**Pseudomonas aeruginosa Lipoprotein (PA0955)**

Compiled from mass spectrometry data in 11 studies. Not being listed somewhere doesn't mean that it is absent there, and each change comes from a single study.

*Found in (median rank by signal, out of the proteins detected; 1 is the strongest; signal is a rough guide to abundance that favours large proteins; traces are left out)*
cultured cells (Pseudomonas aeruginosa with Pseudomonas phage WCHPA-P1) — #1200 of 3400 (1 study)
cultured cells — #1400 of 3100 (8 studies, middle half 1300 to 1600)
cultured cells (Pseudomonas aeruginosa with Pseudomonas phage phiKZ) — #1700 of 3000 (2 studies, 1600 to 1800)
intracellular in epithelial cells (Pseudomonas aeruginosa with Homo sapiens) — #2100 of 4200 (1 study)

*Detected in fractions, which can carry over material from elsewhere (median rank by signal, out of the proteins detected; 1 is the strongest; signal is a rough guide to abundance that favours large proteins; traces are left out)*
cultured cells, extracellular vesicles — #340 of 1200 (1 study)

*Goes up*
carbenicillin (4 h) vs untreated 4 h control [Pseudomonas aeruginosa clinical isolate LESB58 grown in cation-adjusted Mueller-Hinton broth]: 1.8x (n=4)